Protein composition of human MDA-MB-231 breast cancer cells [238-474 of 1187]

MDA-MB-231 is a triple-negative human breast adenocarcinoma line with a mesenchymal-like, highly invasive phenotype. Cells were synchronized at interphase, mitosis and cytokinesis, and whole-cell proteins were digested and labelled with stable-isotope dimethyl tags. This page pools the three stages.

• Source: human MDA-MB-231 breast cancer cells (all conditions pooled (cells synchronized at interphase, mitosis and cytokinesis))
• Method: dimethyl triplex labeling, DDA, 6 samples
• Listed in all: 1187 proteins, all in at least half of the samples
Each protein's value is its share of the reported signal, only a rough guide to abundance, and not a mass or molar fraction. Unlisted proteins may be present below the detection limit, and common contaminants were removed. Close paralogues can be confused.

gene	protein_name	share (ppm)	seen_in
RAB1B/RAB1C	Ras-related protein Rab-1B	720	6/6
RPL31	Large ribosomal subunit protein eL31	710	6/6
EIF6	Eukaryotic translation initiation factor 6	700	6/6
MATR3	Matrin-3	690	6/6
SET/SETSIP	Protein SET	690	6/6
PSMA7/PSMA8	Proteasome subunit alpha type-7	680	6/6
UBE2N	Ubiquitin-conjugating enzyme E2 N	670	6/6
RPS6	Small ribosomal subunit protein eS6	670	6/6
PSMD2	26S proteasome non-ATPase regulatory subunit 2	670	6/6
HSP90AB2P	Putative heat shock protein HSP 90-beta 2	670	6/6
PLS3	Plastin-3	660	6/6
SLC25A5	ADP/ATP translocase 2	660	6/6
TPM3	Tropomyosin alpha-3 chain	650	6/6
RPL9	Large ribosomal subunit protein uL6	650	6/6
HMGA1	High mobility group protein HMG-I/HMG-Y	650	6/6
RPL30	Large ribosomal subunit protein eL30	650	6/6
TFRC	Transferrin receptor protein 1	650	6/6
CAPNS1	Calpain small subunit 1	630	6/6
ERP29	Endoplasmic reticulum resident protein 29	630	6/6
ARCN1	Coatomer subunit delta	630	6/6
AP2B1	AP-2 complex subunit beta	620	6/6
HMGB1	High mobility group protein B1	610	6/6
SOD1	Superoxide dismutase [Cu-Zn]	610	6/6
PSMA4	Proteasome subunit alpha type-4	610	6/6
EIF3B	Eukaryotic translation initiation factor 3 subunit B	610	6/6
RPS14	Small ribosomal subunit protein uS11	610	6/6
RPL18	Large ribosomal subunit protein eL18	600	6/6
EIF2S1	Eukaryotic translation initiation factor 2 subunit 1	600	6/6
PRKCSH	Glucosidase 2 subunit beta	600	6/6
RPS25	Small ribosomal subunit protein eS25	590	6/6
HYOU1	Hypoxia up-regulated protein 1	590	6/6
CALU	Calumenin	590	6/6
TXNDC5	Thioredoxin domain-containing protein 5	580	6/6
PFKP	ATP-dependent 6-phosphofructokinase, platelet type	580	6/6
IPO5	Importin-5	580	6/6
ARPC1B	Actin-related protein 2/3 complex subunit 1B	580	6/6
RPL13A/RPL13AP3	Large ribosomal subunit protein uL13	570	6/6
GNB2	Guanine nucleotide-binding protein G(I)/G(S)/G(T) subunit beta-2	570	6/6
PAFAH1B2	Platelet-activating factor acetylhydrolase IB subunit alpha2	570	6/6
CANX	Calnexin	570	6/6
PATJ	InaD-like protein	560	3/6
LGALS3	Galectin-3	560	6/6
PSMA6	Proteasome subunit alpha type-6	560	6/6
RPL34	Large ribosomal subunit protein eL34	560	6/6
SND1	Staphylococcal nuclease domain-containing protein 1	560	6/6
HDGF	Hepatoma-derived growth factor	560	6/6
BANF1	Barrier-to-autointegration factor	560	6/6
RPS5	Small ribosomal subunit protein uS7	560	6/6
MYL12A/MYL12B/MYL9	Myosin regulatory light chain 12A	550	6/6
HLA-A	HLA class I histocompatibility antigen, A alpha chain	550	6/6
RPL23A	Large ribosomal subunit protein uL23	550	6/6
RPS11	Small ribosomal subunit protein uS17	550	6/6
CAPZA1	F-actin-capping protein subunit alpha-1	550	6/6
G6PD	Glucose-6-phosphate 1-dehydrogenase	550	6/6
PSMB1	Proteasome subunit beta type-1	550	6/6
PCNA	Proliferating cell nuclear antigen	550	6/6
RAB7A	Ras-related protein Rab-7a	540	6/6
RARS1	Arginine--tRNA ligase, cytoplasmic	540	6/6
VDAC2	Non-selective voltage-gated ion channel VDAC2	530	6/6
RPS21	Small ribosomal subunit protein eS21	530	6/6
YBX1	Y-box-binding protein 1	530	6/6
PCBP2	Poly(rC)-binding protein 2	530	6/6
RPLP1	Large ribosomal subunit protein P1	530	6/6
PSME1	Proteasome activator complex subunit 1	530	6/6
MYDGF	Myeloid-derived growth factor	530	6/6
RPS28	Small ribosomal subunit protein eS28	530	6/6
CBX3	Chromobox protein homolog 3	520	6/6
XRCC6	X-ray repair cross-complementing protein 6	510	6/6
RUVBL1	RuvB-like 1	510	6/6
NHERF2	Na(+)/H(+) exchange regulatory cofactor NHE-RF2	510	6/6
STMN1	Stathmin	510	6/6
EIF3A	Eukaryotic translation initiation factor 3 subunit A	500	6/6
CDK1	Cyclin-dependent kinase 1	500	6/6
VAT1	Synaptic vesicle membrane protein VAT-1 homolog	500	6/6
CPNE1	Copine-1	500	6/6
PSMD11	26S proteasome non-ATPase regulatory subunit 11	490	6/6
ITGA3	Integrin alpha-3	490	6/6
TPD52L2	Tumor protein D54	490	6/6
EIF2S3/EIF2S3B	Eukaryotic translation initiation factor 2 subunit 3	470	6/6
RAB11B/RAB11A	Ras-related protein Rab-11B	470	6/6
EPRS1	Bifunctional glutamate/proline--tRNA ligase	460	6/6
RPL21	Large ribosomal subunit protein eL21	460	6/6
HNRNPA3	Heterogeneous nuclear ribonucleoprotein A3	460	6/6
RPL11	Large ribosomal subunit protein uL5	460	6/6
PGD	6-phosphogluconate dehydrogenase, decarboxylating	460	6/6
APEX1	DNA repair nuclease/redox regulator APEX1	460	6/6
EIF3I	Eukaryotic translation initiation factor 3 subunit I	460	6/6
RCN1	Reticulocalbin-1	450	6/6
HNRNPF	Heterogeneous nuclear ribonucleoprotein F	450	6/6
DCTN2	Dynactin subunit 2	450	6/6
XPO1	Exportin-1	450	6/6
CBR1	Carbonyl reductase [NADPH] 1	450	6/6
LTA4H	Leukotriene A-4 hydrolase	440	6/6
KHSRP	Far upstream element-binding protein 2	440	6/6
PAFAH1B1	Platelet-activating factor acetylhydrolase IB subunit beta	440	6/6
SEPTIN2	Septin-2	430	6/6
DSTN	Destrin	430	6/6
PHB2	Prohibitin-2	430	6/6
G3BP1	Ras GTPase-activating protein-binding protein 1	420	6/6
NUDC	Nuclear migration protein nudC	420	6/6
RPL24	Large ribosomal subunit protein eL24	420	6/6
GBE1	1,4-alpha-glucan-branching enzyme	420	6/6
PCMT1	Protein-L-isoaspartate(D-aspartate) O-methyltransferase	420	6/6
RPS7	Small ribosomal subunit protein eS7	420	6/6
PAK2	Serine/threonine-protein kinase PAK 2	410	6/6
DDB1	DNA damage-binding protein 1	410	6/6
PGLS	6-phosphogluconolactonase	410	6/6
TARS1	Threonine--tRNA ligase 1, cytoplasmic	410	6/6
KIF5B	Kinesin-1 heavy chain	410	6/6
RTN4	Reticulon-4	410	6/6
ILF3	Interleukin enhancer-binding factor 3	410	6/6
NANS	N-acetylneuraminate-9-phosphate synthase	410	6/6
FKBP1A	Peptidyl-prolyl cis-trans isomerase FKBP1A	400	6/6
COPB1	Coatomer subunit beta	400	6/6
RPS19	Small ribosomal subunit protein eS19	390	6/6
STRAP	Serine-threonine kinase receptor-associated protein	390	6/6
RPL26/RPL26L1	Large ribosomal subunit protein uL24	390	6/6
RPL17	Large ribosomal subunit protein uL22	390	6/6
RPS23	Small ribosomal subunit protein uS12	390	6/6
IARS1	Isoleucine--tRNA ligase, cytoplasmic	380	6/6
CNN3	Calponin-3	380	6/6
FKBP4	Peptidyl-prolyl cis-trans isomerase FKBP4	380	6/6
MVP	Major vault protein	380	6/6
PSMB6	Proteasome subunit beta type-6	380	6/6
LRRC59	Leucine-rich repeat-containing protein 59	370	6/6
VARS1	Valine--tRNA ligase	370	6/6
PSMA3	Proteasome subunit alpha type-3	370	6/6
HMGB2	High mobility group protein B2	370	6/6
LMNB1	Lamin-B1	360	6/6
RUVBL2	RuvB-like 2	360	6/6
PHB1	Prohibitin 1	360	6/6
RPL18A	Large ribosomal subunit protein eL20	360	6/6
NUTF2	Nuclear transport factor 2	360	6/6
CAPRIN1	Caprin-1	360	6/6
CDC37	Hsp90 co-chaperone Cdc37	360	6/6
CD59	CD59 glycoprotein	360	6/6
PNP	Purine nucleoside phosphorylase	350	6/6
FABP5	Fatty acid-binding protein 5	350	6/6
PSMC4	26S proteasome regulatory subunit 6B	350	6/6
RPS10/RPS10P5	Small ribosomal subunit protein eS10	350	6/6
CYCS	Cytochrome c	350	6/6
U2AF2	Splicing factor U2AF 65 kDa subunit	350	6/6
ACTR1A	Alpha-centractin	340	6/6
AKR1B1	Aldo-keto reductase family 1 member B1	340	6/6
GNAI2/GNAI3/GNAI1	Guanine nucleotide-binding protein G(i) subunit alpha-2	340	6/6
PYGB	Glycogen phosphorylase, brain form	340	6/6
SRSF7	Serine/arginine-rich splicing factor 7	340	6/6
CUTA	Protein CutA	340	6/6
RBMX/RBMXL1	RNA-binding motif protein, X chromosome	340	6/6
TXNDC17	Thioredoxin domain-containing protein 17	340	6/6
CSRP1	Cysteine and glycine-rich protein 1	330	6/6
PDCD5	Programmed cell death protein 5	330	6/6
LAP3	Cytosol aminopeptidase	330	6/6
JPT1	Jupiter microtubule associated homolog 1	330	6/6
GLO1	Lactoylglutathione lyase	330	6/6
SH3BGRL3	SH3 domain-binding glutamic acid-rich-like protein 3	330	6/6
TNPO1	Transportin-1	330	6/6
RPS16	Small ribosomal subunit protein uS9	330	6/6
RBBP7	Histone-binding protein RBBP7	330	6/6
SLC25A3	Solute carrier family 25 member 3	320	6/6
EIF3C/EIF3CL	Eukaryotic translation initiation factor 3 subunit C	320	6/6
RPS15	Small ribosomal subunit protein uS19	320	6/6
TUBB3	Tubulin beta-3 chain	320	6/6
NUDT5	ADP-sugar pyrophosphatase	320	6/6
HPRT1	Hypoxanthine-guanine phosphoribosyltransferase	320	6/6
RPL14	Large ribosomal subunit protein eL14	320	6/6
DYNLL1/DYNLL2	Dynein light chain 1, cytoplasmic	320	6/6
CTSB	Cathepsin B	320	6/6
TUFM	Elongation factor Tu, mitochondrial	320	6/6
ATIC	Bifunctional purine biosynthesis protein ATIC	310	6/6
PSMD13	26S proteasome non-ATPase regulatory subunit 13	310	6/6
PRDX4	Peroxiredoxin-4	310	6/6
IPO7	Importin-7	310	6/6
ARPC2	Actin-related protein 2/3 complex subunit 2	310	6/6
SERPINB1	Leukocyte elastase inhibitor	310	6/6
SRP14	Signal recognition particle 14 kDa protein	310	6/6
UBE2V1	Ubiquitin-conjugating enzyme E2 variant 1	300	6/6
SEPTIN9	Septin-9	300	6/6
PDLIM5	PDZ and LIM domain protein 5	300	6/6
HK1	Hexokinase-1	300	6/6
RAB5C/RAB5A/RAB5B	Ras-related protein Rab-5C	300	6/6
ARPC3	Actin-related protein 2/3 complex subunit 3	300	6/6
LAMP1	Lysosome-associated membrane glycoprotein 1	300	6/6
RPS27/RPS27L	Small ribosomal subunit protein eS27	300	6/6
RPL22	Large ribosomal subunit protein eL22	300	6/6
NACA	Nascent polypeptide-associated complex subunit alpha, muscle-specific form	290	6/6
PSMD1	26S proteasome non-ATPase regulatory subunit 1	290	6/6
TRIM25	E3 ubiquitin/ISG15 ligase TRIM25	290	6/6
EHD1	EH domain-containing protein 1	290	6/6
CAPZB	F-actin-capping protein subunit beta	280	6/6
CAVIN1	Caveolae-associated protein 1	280	6/6
SARS1	Serine--tRNA ligase, cytoplasmic	280	6/6
SRSF1	Serine/arginine-rich splicing factor 1	280	6/6
PRDX5	Peroxiredoxin-5, mitochondrial	280	6/6
B2M	Beta-2-microglobulin	280	6/6
FDPS	Farnesyl pyrophosphate synthase	280	6/6
TXNRD1	Thioredoxin reductase 1, cytoplasmic	280	6/6
EIF3D	Eukaryotic translation initiation factor 3 subunit D	270	6/6
CAND1	Cullin-associated NEDD8-dissociated protein 1	270	6/6
RPL35	Large ribosomal subunit protein uL29	270	6/6
YWHAH	14-3-3 protein eta	270	6/6
COPA	Coatomer subunit alpha	270	6/6
SCRN1	Secernin-1	270	6/6
NASP	Nuclear autoantigenic sperm protein	260	6/6
SEPTIN7	Septin-7	260	6/6
MAP4	Microtubule-associated protein 4	260	6/6
HLA-C	HLA class I histocompatibility antigen, C alpha chain	260	6/6
SNX3	Sorting nexin-3	260	6/6
COPZ1	Coatomer subunit zeta-1	260	6/6
PSMC3	26S proteasome regulatory subunit 6A	260	6/6
RPS15A	Small ribosomal subunit protein uS8	260	6/6
RPL36AL/RPL36A	Ribosomal protein eL42-like	260	6/6
ILF2	Interleukin enhancer-binding factor 2	260	6/6
ELAVL1	ELAV-like protein 1	260	6/6
SSB	Lupus La protein	260	6/6
PEA15	Astrocytic phosphoprotein PEA-15	260	6/6
CDC42	Cell division control protein 42 homolog	260	6/6
PSMC5	26S proteasome regulatory subunit 8	250	6/6
EIF4H	Eukaryotic translation initiation factor 4H	250	6/6
HNRNPDL	Heterogeneous nuclear ribonucleoprotein D-like	250	6/6
PSMC1	26S proteasome regulatory subunit 4	250	6/6
USO1	General vesicular transport factor p115	250	6/6
GARS1	Glycine--tRNA ligase	250	6/6
GLUD1/GLUD2	Glutamate dehydrogenase 1, mitochondrial	250	6/6
UBE2M	NEDD8-conjugating enzyme Ubc12	250	6/6
UBE2D3/UBE2D2	Ubiquitin-conjugating enzyme E2 D3	250	6/6
CPOX	Oxygen-dependent coproporphyrinogen-III oxidase, mitochondrial	250	6/6
PRPS1	Ribose-phosphate pyrophosphokinase 1	250	6/6
TUBB2A/TUBB2B	Tubulin beta-2A chain	250	6/6
EIF2S2	Eukaryotic translation initiation factor 2 subunit 2	240	6/6
PSMD4	26S proteasome non-ATPase regulatory subunit 4	240	6/6
RPL28	Large ribosomal subunit protein eL28	240	6/6
NPEPPS	Puromycin-sensitive aminopeptidase	240	6/6
TUBB6	Tubulin beta-6 chain	240	6/6
EIF3F	Eukaryotic translation initiation factor 3 subunit F	240	6/6
GOT2	Aspartate aminotransferase, mitochondrial	240	6/6
RPL37A	Large ribosomal subunit protein eL43	240	6/6